# Mesocricetus auratus Bphl Valacyclovir hydrolase

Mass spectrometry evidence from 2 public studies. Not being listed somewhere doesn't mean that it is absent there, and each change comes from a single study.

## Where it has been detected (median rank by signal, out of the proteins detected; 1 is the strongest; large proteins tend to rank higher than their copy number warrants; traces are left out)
• inferior colliculus | rank 830 of 5000 (1 study)
• BHK-21 cells | rank 1000 of 7000 (1 study)

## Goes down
• 4 °C cold exposure vs 37 °C [hamster BHK-21 fibroblast cells]: 1.6-fold (n=4)